== Gallus gallus MYO6 Unconventional myosin-VI [Q9I8D1] ==

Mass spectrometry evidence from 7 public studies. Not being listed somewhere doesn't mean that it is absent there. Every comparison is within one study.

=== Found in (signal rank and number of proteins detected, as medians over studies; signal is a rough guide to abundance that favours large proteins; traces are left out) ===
• embryonic fibroblasts — #910 of 2300 (1 study)
• DF-1 cells — #1700 of 2800 (1 study)
• liver — #2700 of 5300 (1 study)
• bursa of Fabricius (Gallus gallus with Reticuloendotheliosis virus) — #3100 of 5600 (1 study)
• chondrogenic micromass culture — #3700 of 5900 (1 study)
• brain — #3800 of 6300 (1 study)
• midbrain — #3900 of 5800 (1 study)

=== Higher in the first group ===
• day 15 vs day 1 of chondrogenic culture [chondrogenic micromass cultures from chicken embryonic limb bud chondroprogenitor cells]: 4.2-fold (n=3)
• day 6 vs day 1 of chondrogenic culture [chondrogenic micromass cultures from chicken embryonic limb bud chondroprogenitor cells]: 2.7-fold (n=3)